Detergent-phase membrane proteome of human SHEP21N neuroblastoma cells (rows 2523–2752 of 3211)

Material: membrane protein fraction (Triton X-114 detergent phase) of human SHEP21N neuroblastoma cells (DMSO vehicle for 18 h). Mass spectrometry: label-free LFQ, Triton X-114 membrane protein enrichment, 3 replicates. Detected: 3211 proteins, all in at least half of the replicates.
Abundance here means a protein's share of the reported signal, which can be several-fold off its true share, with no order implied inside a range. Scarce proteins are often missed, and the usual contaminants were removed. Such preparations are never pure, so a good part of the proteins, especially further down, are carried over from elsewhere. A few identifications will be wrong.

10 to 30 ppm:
{"Gene name": "ABCB1", "Name": "ATP-dependent translocase ABCB1", "Usual location": "cell membrane and apical cell membrane"}
{"Gene name": "ACBD3", "Name": "Golgi resident protein GCP60", "Usual location": "Golgi and mitochondrion"}
{"Gene name": "ACBD6", "Name": "Acyl-CoA-binding domain-containing protein 6", "Usual location": "cytoplasm and nucleus"}
{"Gene name": "AKIRIN2", "Name": "Akirin-2", "Usual location": "nucleus and cytoplasm"}
{"Gene name": "AP1G1", "Name": "AP-1 complex subunit gamma-1", "Usual location": "Golgi and cytoplasmic vesicle"}
{"Gene name": "APP", "Name": "Amyloid-beta precursor protein", "Usual location": "cell membrane and membrane"}
{"Gene name": "ARHGAP11A", "Name": "Rho GTPase-activating protein 11A", "Usual location": "nucleus"}
{"Gene name": "ARL6IP4", "Name": "ADP-ribosylation factor-like protein 6-interacting protein 4", "Usual location": "nucleus and nucleolus"}
{"Gene name": "ASB6", "Name": "Ankyrin repeat and SOCS box protein 6", "Usual location": "cytoplasm"}
{"Gene name": "ATG101", "Name": "Autophagy-related protein 101", "Usual location": "cytoplasm and preautophagosomal structure"}
{"Gene name": "ATP6V1C1", "Name": "V-type proton ATPase subunit C 1", "Usual location": "cytoplasmic vesicle and secretory vesicle"}
{"Gene name": "ATP6V1F", "Name": "V-type proton ATPase subunit F", "Usual location": "cytoplasmic vesicle and secretory vesicle"}
{"Gene name": "BCL2", "Name": "Apoptosis regulator Bcl-2", "Usual location": "mitochondrion and nucleus"}
{"Gene name": "C1orf43", "Name": "Protein C1orf43", "Usual location": "membrane and Golgi"}
{"Gene name": "C2CD2", "Name": "C2 domain-containing protein 2", "Usual location": "membrane"}
{"Gene name": "C2CD2L", "Name": "Phospholipid transfer protein C2CD2L", "Usual location": "endoplasmic reticulum and cell membrane"}
{"Gene name": "CCDC90B", "Name": "Coiled-coil domain-containing protein 90B, mitochondrial", "Usual location": "mitochondrion"}
{"Gene name": "CEBPZOS", "Name": "Protein CEBPZOS", "Usual location": "mitochondrion"}
{"Gene name": "CLASP1", "Name": "CLIP-associating protein 1", "Usual location": "cytoplasm and cytoskeleton"}
{"Gene name": "CNEP1R1", "Name": "Nuclear envelope phosphatase-regulatory subunit 1", "Usual location": "nucleus and cytoplasm"}
{"Gene name": "CNOT9", "Name": "CCR4-NOT transcription complex subunit 9", "Usual location": "nucleus and cytoplasm"}
{"Gene name": "CUL3", "Name": "Cullin-3", "Usual location": "nucleus and Golgi"}
{"Gene name": "DCBLD1", "Name": "Discoidin, CUB and LCCL domain-containing protein 1", "Usual location": "membrane"}
{"Gene name": "DDB1", "Name": "DNA damage-binding protein 1", "Usual location": "cytoplasm and nucleus"}
{"Gene name": "DGAT1", "Name": "Diacylglycerol O-acyltransferase 1", "Usual location": "endoplasmic reticulum"}
{"Gene name": "DGKE", "Name": "Diacylglycerol kinase epsilon", "Usual location": "membrane and cytoplasm"}
{"Gene name": "DIPK2A", "Name": "Divergent protein kinase domain 2A", "Usual location": "cytoplasmic vesicle and copi-coated vesicle"}
{"Gene name": "DNAJC1", "Name": "DnaJ homolog subfamily C member 1", "Usual location": "endoplasmic reticulum and nucleus"}
{"Gene name": "DTYMK", "Name": "Thymidylate kinase", "Usual location": ""}
{"Gene name": "DUSP12", "Name": "Dual specificity protein phosphatase 12", "Usual location": "nucleus and cytoplasm"}
{"Gene name": "EEF1AKMT4/EEF1AKMT4-ECE2", "Name": "EEF1A lysine methyltransferase 4", "Usual location": ""}
{"Gene name": "EIF4E2", "Name": "Eukaryotic translation initiation factor 4E type 2", "Usual location": "cytoplasm and p-body"}
{"Gene name": "ELAVL1", "Name": "ELAV-like protein 1", "Usual location": "cytoplasm and nucleus"}
{"Gene name": "ELOVL4", "Name": "Very long chain fatty acid elongase 4", "Usual location": "endoplasmic reticulum"}
{"Gene name": "EPN1", "Name": "Epsin-1", "Usual location": "cytoplasm and cell membrane"}
{"Gene name": "ESPL1", "Name": "Separin", "Usual location": "cytoplasm and nucleus"}
{"Gene name": "EXOC8", "Name": "Exocyst complex component 8", "Usual location": "cytoplasm and perinuclear region"}
{"Gene name": "FASTKD3", "Name": "FAST kinase domain-containing protein 3, mitochondrial", "Usual location": "mitochondrion"}
{"Gene name": "FBXL12", "Name": "F-box/LRR-repeat protein 12", "Usual location": ""}
{"Gene name": "FBXL20", "Name": "F-box/LRR-repeat protein 20", "Usual location": "cytoplasm"}
{"Gene name": "FNTB", "Name": "Protein farnesyltransferase subunit beta", "Usual location": ""}
{"Gene name": "FOXJ3", "Name": "Forkhead box protein J3", "Usual location": "nucleus"}
{"Gene name": "FTL", "Name": "Ferritin light chain", "Usual location": "cytoplasmic vesicle and autophagosome"}
{"Gene name": "FTSJ3", "Name": "pre-rRNA 2'-O-ribose RNA methyltransferase FTSJ3", "Usual location": "nucleus and nucleolus"}
{"Gene name": "GALC", "Name": "Galactocerebrosidase", "Usual location": "lysosome"}
{"Gene name": "GARRE1", "Name": "Granule associated Rac and RHOG effector protein 1", "Usual location": "cytoplasm and p-body"}
{"Gene name": "H2BC26/H2BC21/H2BC3/…", "Name": "Histone H2B type 3-B", "Usual location": "nucleus and chromosome"}
{"Gene name": "HEG1", "Name": "Protein HEG homolog 1", "Usual location": "cell membrane and cell junction"}
{"Gene name": "HNRNPL", "Name": "Heterogeneous nuclear ribonucleoprotein L", "Usual location": "nucleus and nucleoplasm"}
{"Gene name": "HSPBP1", "Name": "Hsp70-binding protein 1", "Usual location": ""}
{"Gene name": "IFRD2", "Name": "Interferon-related developmental regulator 2", "Usual location": ""}
{"Gene name": "INTS14", "Name": "Integrator complex subunit 14", "Usual location": "nucleus"}
{"Gene name": "ITFG1", "Name": "T-cell immunomodulatory protein", "Usual location": "secreted and membrane"}
{"Gene name": "ITM2B", "Name": "Integral membrane protein 2B", "Usual location": "Golgi and cell membrane"}
{"Gene name": "ITPRIPL1", "Name": "Inositol 1,4,5-trisphosphate receptor-interacting protein-like 1", "Usual location": "cell membrane"}
{"Gene name": "KIRREL1", "Name": "Kin of IRRE-like protein 1", "Usual location": "cell membrane"}
{"Gene name": "LPCAT2", "Name": "Lysophosphatidylcholine acyltransferase 2", "Usual location": "endoplasmic reticulum and Golgi"}
{"Gene name": "LRCH4", "Name": "Leucine-rich repeat and calponin homology domain-containing protein 4", "Usual location": "cell membrane"}
{"Gene name": "MAGEA1", "Name": "Melanoma-associated antigen 1", "Usual location": "cytoplasm and nucleus"}
{"Gene name": "MCCC2", "Name": "Methylcrotonoyl-CoA carboxylase beta chain, mitochondrial", "Usual location": "mitochondrion"}
{"Gene name": "MCOLN1", "Name": "Mucolipin-1", "Usual location": "late endosome membrane and lysosome"}
{"Gene name": "MED20", "Name": "Mediator of RNA polymerase II transcription subunit 20", "Usual location": "nucleus"}
{"Gene name": "METAP1", "Name": "Methionine aminopeptidase 1", "Usual location": "cytoplasm"}
{"Gene name": "MFGE8", "Name": "Lactadherin", "Usual location": "membrane and secreted"}
{"Gene name": "MIPEP", "Name": "Mitochondrial intermediate peptidase", "Usual location": "mitochondrion"}
{"Gene name": "MLF2", "Name": "Myeloid leukemia factor 2", "Usual location": "cytoplasm and nucleus"}
{"Gene name": "MLH1", "Name": "DNA mismatch repair protein Mlh1", "Usual location": "nucleus and chromosome"}
{"Gene name": "MORF4L1", "Name": "Mortality factor 4-like protein 1", "Usual location": "nucleus"}
{"Gene name": "MRPL19", "Name": "Large ribosomal subunit protein bL19m", "Usual location": "mitochondrion"}
{"Gene name": "MRPL53", "Name": "Large ribosomal subunit protein mL53", "Usual location": "mitochondrion"}
{"Gene name": "MRS2", "Name": "Magnesium transporter MRS2 homolog, mitochondrial", "Usual location": "mitochondrion"}
{"Gene name": "NARS1", "Name": "Asparagine--tRNA ligase, cytoplasmic", "Usual location": "cytoplasm"}
{"Gene name": "NCKIPSD", "Name": "NCK-interacting protein with SH3 domain", "Usual location": "nucleus"}
{"Gene name": "NDUFA8", "Name": "NADH dehydrogenase [ubiquinone] 1 alpha subcomplex subunit 8", "Usual location": "mitochondrion"}
{"Gene name": "NDUFAF1", "Name": "Complex I intermediate-associated protein 30, mitochondrial", "Usual location": "mitochondrion"}
{"Gene name": "NDUFAF7", "Name": "Protein arginine methyltransferase NDUFAF7, mitochondrial", "Usual location": "mitochondrion"}
{"Gene name": "NFASC", "Name": "Neurofascin", "Usual location": "cell membrane and cell junction"}
{"Gene name": "NIP7", "Name": "60S ribosome subunit biogenesis protein NIP7 homolog", "Usual location": "nucleus and nucleolus"}
{"Gene name": "NIPA1", "Name": "Magnesium transporter NIPA1", "Usual location": "cell membrane and early endosome"}
{"Gene name": "NOP56", "Name": "Nucleolar protein 56", "Usual location": "nucleus and nucleolus"}
{"Gene name": "NOP9", "Name": "Nucleolar protein 9", "Usual location": ""}
{"Gene name": "NRSN2", "Name": "Neurensin-2", "Usual location": "membrane"}
{"Gene name": "NSUN4", "Name": "5-cytosine rRNA methyltransferase NSUN4", "Usual location": "mitochondrion"}
{"Gene name": "NT5C3B", "Name": "7-methylguanosine phosphate-specific 5'-nucleotidase", "Usual location": "cytoplasm"}
{"Gene name": "OCC1", "Name": "Overexpressed in colon carcinoma 1 protein", "Usual location": ""}
{"Gene name": "ORAI1", "Name": "Calcium release-activated calcium channel protein 1", "Usual location": "cell membrane and basolateral cell membrane"}
{"Gene name": "OSBPL5", "Name": "Oxysterol-binding protein-related protein 5", "Usual location": "endoplasmic reticulum"}
{"Gene name": "PALM2AKAP2", "Name": "PALM2-AKAP2 fusion protein", "Usual location": "apical cell membrane"}
{"Gene name": "PANK2", "Name": "Pantothenate kinase 2, mitochondrial", "Usual location": "mitochondrion and nucleus"}
{"Gene name": "PCM1", "Name": "Pericentriolar material 1 protein", "Usual location": "cytoplasm and cytoskeleton"}
{"Gene name": "PDE3B", "Name": "cGMP-inhibited 3',5'-cyclic phosphodiesterase 3B", "Usual location": "membrane"}
{"Gene name": "PGAM1", "Name": "Phosphoglycerate mutase 1", "Usual location": ""}
{"Gene name": "PGAP4", "Name": "GPI-N-acetylgalactosamine transferase PGAP4", "Usual location": "Golgi"}
{"Gene name": "PGK1", "Name": "Phosphoglycerate kinase 1", "Usual location": "cytoplasm and cytosol"}
{"Gene name": "PIGL", "Name": "N-acetylglucosaminyl-phosphatidylinositol de-N-acetylase", "Usual location": "endoplasmic reticulum"}
{"Gene name": "PIGN", "Name": "GPI ethanolamine phosphate transferase 1", "Usual location": "endoplasmic reticulum"}
{"Gene name": "PLEKHB2", "Name": "Pleckstrin homology domain-containing family B member 2", "Usual location": "recycling endosome membrane"}
{"Gene name": "PLSCR3", "Name": "Phospholipid scramblase 3", "Usual location": "mitochondrion and nucleus"}
{"Gene name": "PNMA1", "Name": "Paraneoplastic antigen Ma1", "Usual location": "nucleus and nucleolus"}
{"Gene name": "PNO1", "Name": "RNA-binding protein PNO1", "Usual location": "nucleus and nucleolus"}
{"Gene name": "POM121C", "Name": "Nuclear envelope pore membrane protein POM 121C", "Usual location": "nucleus and nuclear pore complex"}
{"Gene name": "PPM1A", "Name": "Protein phosphatase 1A", "Usual location": "nucleus and cytoplasm"}
{"Gene name": "PRDX4", "Name": "Peroxiredoxin-4", "Usual location": "cytoplasm and endoplasmic reticulum"}
{"Gene name": "PRPF6", "Name": "Pre-mRNA-processing factor 6", "Usual location": "nucleus and nucleoplasm"}
{"Gene name": "PTPRS", "Name": "Receptor-type tyrosine-protein phosphatase S", "Usual location": "cell membrane and cell projection"}
{"Gene name": "RELA", "Name": "Transcription factor p65", "Usual location": "nucleus and cytoplasm"}
{"Gene name": "RFK", "Name": "Riboflavin kinase", "Usual location": "cytoplasm"}
{"Gene name": "RMDN1", "Name": "Regulator of microtubule dynamics protein 1", "Usual location": "cytoplasm and cytoskeleton"}
{"Gene name": "RND3", "Name": "Rho-related GTP-binding protein RhoE", "Usual location": "Golgi"}
{"Gene name": "RNF145", "Name": "RING finger protein 145", "Usual location": "endoplasmic reticulum"}
{"Gene name": "ROBO1", "Name": "Roundabout homolog 1", "Usual location": "cell membrane and cell projection"}
{"Gene name": "SCRIB", "Name": "Protein scribble homolog", "Usual location": "cell membrane and cell junction"}
{"Gene name": "SEC61A2", "Name": "Protein transport protein Sec61 subunit alpha isoform 2", "Usual location": "endoplasmic reticulum"}
{"Gene name": "SH3GLB2", "Name": "Endophilin-B2", "Usual location": "cytoplasm"}
{"Gene name": "SIDT2", "Name": "SID1 transmembrane family member 2", "Usual location": "lysosome and cell membrane"}
{"Gene name": "SLC11A2", "Name": "Natural resistance-associated macrophage protein 2", "Usual location": "early endosome membrane and apical cell membrane"}
{"Gene name": "SLC1A3", "Name": "Excitatory amino acid transporter 1", "Usual location": "cell membrane"}
{"Gene name": "SLC1A4", "Name": "Neutral amino acid transporter A", "Usual location": "membrane and melanosome"}
{"Gene name": "SLC26A2", "Name": "Sulfate transporter", "Usual location": "cell membrane and apical cell membrane"}
{"Gene name": "SLC37A3", "Name": "Sugar phosphate exchanger 3", "Usual location": "endoplasmic reticulum and lysosome"}
{"Gene name": "SLC38A7", "Name": "Sodium-coupled neutral amino acid transporter 7", "Usual location": "lysosome and cell projection"}
{"Gene name": "SLC39A9", "Name": "Zinc transporter ZIP9", "Usual location": "Golgi and cell membrane"}
{"Gene name": "SLC9B2", "Name": "Sodium/hydrogen exchanger 9B2", "Usual location": "cell membrane and mitochondrion"}
{"Gene name": "SMARCA5", "Name": "SWI/SNF-related matrix-associated actin-dependent regulator of chromatin subfamily A member 5", "Usual location": "nucleus and chromosome"}
{"Gene name": "SNRNP70", "Name": "U1 small nuclear ribonucleoprotein 70 kDa", "Usual location": "nucleus and nucleoplasm"}
{"Gene name": "SNTB2", "Name": "Beta-2-syntrophin", "Usual location": "membrane and cytoplasmic vesicle"}
{"Gene name": "SPA17", "Name": "Sperm surface protein Sp17", "Usual location": "membrane"}
{"Gene name": "SPRY4", "Name": "Protein sprouty homolog 4", "Usual location": "cytoplasm and cell projection"}
{"Gene name": "SRRM1", "Name": "Serine/arginine repetitive matrix protein 1", "Usual location": "nucleus"}
{"Gene name": "SRRM2", "Name": "Serine/arginine repetitive matrix protein 2", "Usual location": "nucleus"}
{"Gene name": "STXBP3", "Name": "Syntaxin-binding protein 3", "Usual location": "cytoplasm and cytosol"}
{"Gene name": "SUGT1", "Name": "Protein SGT1 homolog", "Usual location": "cytoplasm and nucleus"}
{"Gene name": "TAF10", "Name": "Transcription initiation factor TFIID subunit 10", "Usual location": "nucleus"}
{"Gene name": "TAPBPL", "Name": "Tapasin-related protein", "Usual location": "cell membrane and endoplasmic reticulum"}
{"Gene name": "TMA16", "Name": "Translation machinery-associated protein 16", "Usual location": "nucleus"}
{"Gene name": "TMCO4", "Name": "Transmembrane and coiled-coil domain-containing protein 4", "Usual location": "membrane"}
{"Gene name": "TMEM62", "Name": "Transmembrane protein 62", "Usual location": "membrane"}
{"Gene name": "TMPPE", "Name": "Transmembrane protein with metallophosphoesterase domain", "Usual location": "membrane"}
{"Gene name": "TMTC2", "Name": "Protein O-mannosyl-transferase TMTC2", "Usual location": "membrane and endoplasmic reticulum"}
{"Gene name": "TOMM5", "Name": "Mitochondrial import receptor subunit TOM5 homolog", "Usual location": "mitochondrion"}
{"Gene name": "TOR4A", "Name": "Torsin-4A", "Usual location": "membrane"}
{"Gene name": "TRIP6", "Name": "Thyroid receptor-interacting protein 6", "Usual location": "cytoplasm and cytoskeleton"}
{"Gene name": "UBAP2", "Name": "Ubiquitin-associated protein 2", "Usual location": "nucleus and chromosome"}
{"Gene name": "UBE2E1/UBE2E2", "Name": "Ubiquitin-conjugating enzyme E2 E1", "Usual location": "nucleus"}
{"Gene name": "UBE2M", "Name": "NEDD8-conjugating enzyme Ubc12", "Usual location": ""}
{"Gene name": "UBR1", "Name": "E3 ubiquitin-protein ligase UBR1", "Usual location": "cytoplasm and cytosol"}
{"Gene name": "UQCC4", "Name": "Ubiquinol-cytochrome c reductase complex assembly factor 4", "Usual location": "mitochondrion"}
{"Gene name": "USP38", "Name": "Ubiquitin carboxyl-terminal hydrolase 38", "Usual location": "cytoplasm and nucleus"}
{"Gene name": "USP7", "Name": "Ubiquitin carboxyl-terminal hydrolase 7", "Usual location": "nucleus and cytoplasm"}
{"Gene name": "VPS26C", "Name": "Vacuolar protein sorting-associated protein 26C", "Usual location": "endosome"}
{"Gene name": "VPS35", "Name": "Vacuolar protein sorting-associated protein 35", "Usual location": "cytoplasm and membrane"}
{"Gene name": "VPS45", "Name": "Vacuolar protein sorting-associated protein 45", "Usual location": "Golgi and endosome membrane"}
{"Gene name": "WAPL", "Name": "Wings apart-like protein homolog", "Usual location": "nucleus and chromosome"}
{"Gene name": "WASHC4", "Name": "WASH complex subunit 4", "Usual location": "early endosome"}
{"Gene name": "YWHAH", "Name": "14-3-3 protein eta", "Usual location": ""}
{"Gene name": "ZC3H7A", "Name": "Zinc finger CCCH domain-containing protein 7A", "Usual location": "nucleus"}
{"Gene name": "ZFP36L2", "Name": "mRNA decay activator protein ZFP36L2", "Usual location": "nucleus and cytoplasm"}
{"Gene name": "ZNRD2", "Name": "Protein ZNRD2", "Usual location": "cytoplasm"}

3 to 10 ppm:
{"Gene name": "ACAD8", "Name": "Isobutyryl-CoA dehydrogenase, mitochondrial", "Usual location": "mitochondrion"}
{"Gene name": "ACTR3", "Name": "Actin-related protein 3", "Usual location": "cytoplasm and cytoskeleton"}
{"Gene name": "ACVR1", "Name": "Activin receptor type-1", "Usual location": "membrane"}
{"Gene name": "ARFRP1", "Name": "ADP-ribosylation factor-related protein 1", "Usual location": "Golgi"}
{"Gene name": "AVEN", "Name": "Cell death regulator Aven", "Usual location": "endomembrane system"}
{"Gene name": "B3GALNT2", "Name": "UDP-GalNAc:beta-1,3-N-acetylgalactosaminyltransferase 2", "Usual location": "Golgi and endoplasmic reticulum"}
{"Gene name": "BAIAP2", "Name": "BAR/IMD domain-containing adapter protein 2", "Usual location": "cytoplasm and membrane"}
{"Gene name": "CEP85", "Name": "Centrosomal protein of 85 kDa", "Usual location": "cytoplasm and cytoskeleton"}
{"Gene name": "COPS6", "Name": "COP9 signalosome complex subunit 6", "Usual location": "nucleus and cytoplasm"}
{"Gene name": "DDX46", "Name": "Probable ATP-dependent RNA helicase DDX46", "Usual location": "nucleus and cajal body"}
{"Gene name": "DERA", "Name": "Deoxyribose-phosphate aldolase", "Usual location": "cytoplasm and cytoplasmic granule"}
{"Gene name": "DIAPH3", "Name": "Protein diaphanous homolog 3", "Usual location": "cytoplasm and nucleus"}
{"Gene name": "DLD", "Name": "Dihydrolipoyl dehydrogenase, mitochondrial", "Usual location": "mitochondrion and nucleus"}
{"Gene name": "DOP1B", "Name": "Protein DOP1B", "Usual location": "early endosome membrane and Golgi"}
{"Gene name": "DSTN", "Name": "Destrin", "Usual location": ""}
{"Gene name": "DYNC1I2", "Name": "Cytoplasmic dynein 1 intermediate chain 2", "Usual location": "cytoplasm and cytoskeleton"}
{"Gene name": "EDC3", "Name": "Enhancer of mRNA-decapping protein 3", "Usual location": "cytoplasm and p-body"}
{"Gene name": "FAM234A", "Name": "Protein FAM234A", "Usual location": "membrane"}
{"Gene name": "FAS", "Name": "Tumor necrosis factor receptor superfamily member 6", "Usual location": "cell membrane and membrane raft"}
{"Gene name": "FBXL16", "Name": "F-box/LRR-repeat protein 16", "Usual location": ""}
{"Gene name": "GFPT2", "Name": "Glutamine--fructose-6-phosphate aminotransferase [isomerizing] 2", "Usual location": ""}
{"Gene name": "GLB1", "Name": "Beta-galactosidase", "Usual location": "lysosome and cytoplasm"}
{"Gene name": "GMDS", "Name": "GDP-mannose 4,6 dehydratase", "Usual location": ""}
{"Gene name": "GPS1", "Name": "COP9 signalosome complex subunit 1", "Usual location": "cytoplasm and nucleus"}
{"Gene name": "HEBP1", "Name": "Heme-binding protein 1", "Usual location": "cytoplasm"}
{"Gene name": "HNRNPH3", "Name": "Heterogeneous nuclear ribonucleoprotein H3", "Usual location": "nucleus"}
{"Gene name": "HYOU1", "Name": "Hypoxia up-regulated protein 1", "Usual location": "endoplasmic reticulum"}
{"Gene name": "IGF2BP3", "Name": "Insulin-like growth factor 2 mRNA-binding protein 3", "Usual location": "nucleus and cytoplasm"}
{"Gene name": "IRGQ", "Name": "Immunity-related GTPase family Q protein", "Usual location": "lysosome and cytoplasmic vesicle"}
{"Gene name": "LYPLA1", "Name": "Acyl-protein thioesterase 1", "Usual location": "cytoplasm and cell membrane"}
{"Gene name": "MAGED2", "Name": "Melanoma-associated antigen D2", "Usual location": ""}
{"Gene name": "MAP3K20", "Name": "Mitogen-activated protein kinase kinase kinase 20", "Usual location": "cytoplasm and nucleus"}
{"Gene name": "MKI67", "Name": "Proliferation marker protein Ki-67", "Usual location": "chromosome and nucleus"}
{"Gene name": "MRPS34", "Name": "Small ribosomal subunit protein mS34", "Usual location": "mitochondrion"}
{"Gene name": "MTA2", "Name": "Metastasis-associated protein MTA2", "Usual location": "nucleus"}
{"Gene name": "NCAPD3", "Name": "Condensin-2 complex subunit D3", "Usual location": "nucleus"}
{"Gene name": "NIBAN1", "Name": "Protein Niban 1", "Usual location": "cytoplasm and membrane"}
{"Gene name": "NOVA1", "Name": "RNA-binding protein Nova-1", "Usual location": "nucleus"}
{"Gene name": "NUDT15", "Name": "Nucleotide triphosphate diphosphatase NUDT15", "Usual location": ""}
{"Gene name": "NUS1", "Name": "Dehydrodolichyl diphosphate synthase complex subunit NUS1", "Usual location": "endoplasmic reticulum"}
{"Gene name": "OGDH", "Name": "2-oxoglutarate dehydrogenase complex component E1", "Usual location": "mitochondrion and nucleus"}
{"Gene name": "PARVB", "Name": "Beta-parvin", "Usual location": "cell junction and focal adhesion"}
{"Gene name": "PDE12", "Name": "2',5'-phosphodiesterase 12", "Usual location": "mitochondrion"}
{"Gene name": "PET117", "Name": "Protein PET117 homolog, mitochondrial", "Usual location": "mitochondrion"}
{"Gene name": "POLR2L", "Name": "DNA-directed RNA polymerases I, II, and III subunit RPABC5", "Usual location": "nucleus and nucleolus"}
{"Gene name": "PPP1R35", "Name": "Protein phosphatase 1 regulatory subunit 35", "Usual location": "cytoplasm and cytoskeleton"}
{"Gene name": "PRKCA", "Name": "Protein kinase C alpha type", "Usual location": "cytoplasm and cell membrane"}
{"Gene name": "PSMD10", "Name": "26S proteasome non-ATPase regulatory subunit 10", "Usual location": "cytoplasm and nucleus"}
{"Gene name": "QTRT2", "Name": "Queuine tRNA-ribosyltransferase accessory subunit 2", "Usual location": "cytoplasm and mitochondrion"}
{"Gene name": "RCC1", "Name": "Regulator of chromosome condensation", "Usual location": "nucleus and chromosome"}
{"Gene name": "RFC1", "Name": "Replication factor C subunit 1", "Usual location": "nucleus"}
{"Gene name": "SF3B6", "Name": "Splicing factor 3B subunit 6", "Usual location": "nucleus"}
{"Gene name": "SLC38A10", "Name": "Solute carrier family 38 member 10", "Usual location": "membrane"}
{"Gene name": "SNX6", "Name": "Sorting nexin-6", "Usual location": "early endosome and early endosome membrane"}
{"Gene name": "SPAG9", "Name": "C-Jun-amino-terminal kinase-interacting protein 4", "Usual location": "cytoplasm and perinuclear region"}
{"Gene name": "SPC25", "Name": "Kinetochore protein Spc25", "Usual location": "nucleus and chromosome"}
{"Gene name": "TBC1D24", "Name": "TBC1 domain family member 24", "Usual location": "cell membrane and cytoplasm"}
{"Gene name": "THUMPD3", "Name": "tRNA (guanine(6)-N(2))-methyltransferase THUMP3", "Usual location": "cytoplasm"}
{"Gene name": "TOP1", "Name": "DNA topoisomerase 1", "Usual location": "nucleus and nucleolus"}
{"Gene name": "TRMU", "Name": "Mitochondrial tRNA-specific 2-thiouridylase 1", "Usual location": "mitochondrion"}
{"Gene name": "TRPC4", "Name": "Short transient receptor potential channel 4", "Usual location": "cell membrane"}
{"Gene name": "TRUB2", "Name": "Pseudouridylate synthase TRUB2, mitochondrial", "Usual location": "mitochondrion"}
{"Gene name": "TSEN34", "Name": "tRNA-splicing endonuclease subunit Sen34", "Usual location": "nucleus and nucleolus"}
{"Gene name": "TUBGCP5", "Name": "Gamma-tubulin complex component 5", "Usual location": "cytoplasm and cytoskeleton"}
{"Gene name": "TXNDC5", "Name": "Thioredoxin domain-containing protein 5", "Usual location": "endoplasmic reticulum"}
{"Gene name": "UBE3A", "Name": "Ubiquitin-protein ligase E3A", "Usual location": "cytoplasm and nucleus"}
{"Gene name": "USP28", "Name": "Ubiquitin carboxyl-terminal hydrolase 28", "Usual location": "nucleus and nucleoplasm"}
{"Gene name": "UXS1", "Name": "UDP-glucuronic acid decarboxylase 1", "Usual location": "Golgi"}
{"Gene name": "VPS11", "Name": "Vacuolar protein sorting-associated protein 11 homolog", "Usual location": "endosome and late endosome membrane"}
{"Gene name": "WAC", "Name": "WW domain-containing adapter protein with coiled-coil", "Usual location": "nucleus"}
{"Gene name": "ZFR", "Name": "Zinc finger RNA-binding protein", "Usual location": "nucleus and cytoplasm"}
{"Gene name": "ZYG11B", "Name": "Protein zyg-11 homolog B", "Usual location": "cytoplasm"}